# trxA, Thioredoxin, Pseudomonas aeruginosa [Q9X2T1]

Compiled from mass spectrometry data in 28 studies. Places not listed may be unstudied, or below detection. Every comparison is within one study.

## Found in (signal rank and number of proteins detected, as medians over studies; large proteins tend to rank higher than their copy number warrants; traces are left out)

  cultured cells | #100 of 2300 (19 studies, middle half 70 to 200)
  intracellular in epithelial cells (Pseudomonas aeruginosa with Homo sapiens) | #200 of 4200 (1 study)
  pellicle biofilm | #130 of 1800 (1 study)
  cultured cells (Pseudomonas aeruginosa with Pseudomonas phage phiKZ) | #540 of 3000 (2 studies, 190 to 890)
  cultured cells (Pseudomonas aeruginosa with Achromobacter xylosoxidans) | #420 of 840 (1 study)
  cultured cells (Pseudomonas aeruginosa with Pseudomonas phage WCHPA-P1) | #900 of 3400 (1 study)

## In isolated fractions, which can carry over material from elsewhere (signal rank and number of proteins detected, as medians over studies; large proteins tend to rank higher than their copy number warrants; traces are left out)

  cultured cells, soluble fraction | #61 of 2200 (1 study)
  cultured cells, membranes | #110 of 3600 (1 study)
  cultured cells, extracellular vesicles | #89 of 1800 (1 study)
  cultured cells, culture medium | #62 of 400 (4 studies, 8 to 120)
  cultured cells, cell surface | #260 of 930 (1 study)

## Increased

  hydrogen peroxide (2 h) vs untreated 2 h control, in Pseudomonas aeruginosa clinical isolate LESB58 grown in cation-adjusted Mueller-Hinton broth: 1.6× (n=4)

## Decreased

  aztreonam (4 h) vs untreated 4 h control, in Pseudomonas aeruginosa clinical isolate LESB58 grown in cation-adjusted Mueller-Hinton broth: 1.6× (n=4)
  carbenicillin (4 h) vs untreated 4 h control, in Pseudomonas aeruginosa clinical isolate LESB58 grown in cation-adjusted Mueller-Hinton broth: 2× (n=4)
  piperacillin (4 h) vs untreated 4 h control, in Pseudomonas aeruginosa clinical isolate LESB58 grown in cation-adjusted Mueller-Hinton broth: 1.8× (n=4)
  oxaborole-resistant mutant 10 vs wild type, in Pseudomonas aeruginosa cultured in LB medium to early stationary phase: 1.8× (n=4)
  oxaborole-resistant mutant 11 vs wild type, in Pseudomonas aeruginosa cultured in LB medium to early stationary phase: 1.8× (n=4)